# CD177 antigen (CD177) in Homo sapiens [Q8N6Q3]

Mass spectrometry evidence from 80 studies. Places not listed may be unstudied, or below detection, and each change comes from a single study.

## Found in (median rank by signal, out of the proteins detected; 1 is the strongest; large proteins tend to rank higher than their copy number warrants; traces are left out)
- semen: no. 36 of 720 (1 study)
- blood neutrophils: no. 190 of 3800 (9 studies, middle half 130 to 340)
- low-density neutrophils: no. 310 of 3200 (1 study)
- seminal plasma: no. 77 of 140 (1 study)
- sperm: no. 460 of 4000 (7 studies, 150 to 820)
- pelvis bone marrow: no. 580 of 5500 (1 study)
- vertebra bone marrow: no. 590 of 5400 (1 study)
- sputum: no. 330 of 1600 (2 studies, 300 to 370)
- pelvis: no. 670 of 5400 (1 study)
- gingival crevicular fluid: no. 320 of 880 (1 study)
- saliva (microbial community with Homo sapiens): no. 380 of 1200 (2 studies, 120 to 640)
- uterine fluid: no. 540 of 2400 (1 study)
- thrombus: no. 470 of 1800 (2 studies, 350 to 590)
- skull bone marrow: no. 870 of 4300 (1 study)
- urine: no. 520 of 1300 (10 studies, middle half 410 to 610)
- leukocytes: no. 460 of 880 (1 study)
- bronchoalveolar lavage fluid: no. 950 of 3300 (2 studies, 320 to 1600)
- saliva: no. 470 of 790 (5 studies, 330 to 580)
- surgical drain fluid: no. 690 of 1700 (1 study)
- neutrophils: no. 970 of 3100 (4 studies, 260 to 1300)
- prostate: no. 890 of 2500 (2 studies, 220 to 1600)
- feces (microbial community with Homo sapiens): no. 990 of 3000 (1 study)
- blood: no. 1100 of 3400 (1 study)
- vertebra: no. 1400 of 5700 (1 study)
- skull: no. 1400 of 4200 (2 studies, 760 to 2100)
- drain fluid: no. 880 of 1500 (1 study)
- meninges: no. 1300 of 3100 (1 study)
- dental plaque (microbial community with Homo sapiens): no. 1300 of 2500 (1 study)
- colon goblet cells: no. 2500 of 6800 (1 study)
- colon mucosa: no. 2500 of 4900 (1 study)
- head and neck squamous cell carcinoma tumor: no. 3900 of 9200 (1 study)
- lung: no. 4000 of 9800 (2 studies, 3200 to 4800)
- colon: no. 2900 of 4800 (3 studies, 1100 to 4000)
- rectal cancer: no. 2800 of 4000 (1 study)
- colorectal tumor: no. 4700 of 10000 (1 study)
- melanoma: no. 4200 of 7300 (1 study)
- pancreatic tumor: no. 4400 of 7600 (1 study)
- mobilized peripheral blood CD34+ cells: no. 5200 of 8300 (1 study)

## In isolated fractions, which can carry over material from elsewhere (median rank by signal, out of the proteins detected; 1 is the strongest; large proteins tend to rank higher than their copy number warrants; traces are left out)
- seminal plasma, extracellular vesicles: no. 85 of 2200 (1 study)
- saliva, extracellular vesicles: no. 170 of 1100 (1 study)
- neutrophils, neutrophil extracellular traps: no. 140 of 640 (1 study)
- urine, extracellular vesicles: no. 400 of 2700 (3 studies, 310 to 770)
- SK-N-AS cells, plasma membrane: no. 550 of 4400 (1 study)
- neuroblastoma xenograft, plasma membrane: no. 980 of 4300 (1 study)

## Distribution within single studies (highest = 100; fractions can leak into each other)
- pelvis 100, skull 44, vertebra 44

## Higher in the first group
- leukocyte adhesion deficiency vs healthy, in purified blood neutrophil granulocytes from humans: 2.9-fold (n=3)
- colorectal cancer vs adenoma, in colorectal carcinoma tissue vs colorectal adenoma tissue: 1.8-fold (n=30)
- squamous cell carcinoma vs adenocarcinoma, in early-stage non-small cell lung cancer tumours: 1.8-fold (n=32)
- 2 days after wounding vs 1 day after wounding, in full-thickness skin biopsies from leg wounds of healthy older adults: 2-fold (n=14)
- periprosthetic joint infection vs non-infectious arthroplasty failure, in sonicate fluid from arthroplasty components removed at revision surgery from people: 4.1-fold (n=24)

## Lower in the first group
- colon tumour vs non-tumour mucosa, in extracellular vesicles isolated from the interstitium of human colon tissue: 2.4-fold (n=10)
- ELX/TEZ/IVA treatment vs baseline before treatment, in sputum of people with cystic fibrosis: 2.1-fold (n=23)
- CKD stage 3 vs healthy controls, in urine of adult people: 4.1-fold (n=6)
- recipients 4 weeks after transplantation vs donors before transplantation, in urine of people in living kidney transplantation: 1.6-fold (n=23)

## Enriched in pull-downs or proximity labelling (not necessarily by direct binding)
- MSLN immunoprecipitation in wild-type vs MSLN knockout cells, in anti-mesothelin immunoprecipitates from human NOMO-1 acute myeloid leukemia cells: 74-fold (n=5)

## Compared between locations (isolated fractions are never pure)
- low-density vs normal-density neutrophils, both from G-CSF-treated donors, in Homo sapiens: 3.1-fold lower (n=6)
- skull vs pelvis, in Homo sapiens: 2.3-fold lower (n=15)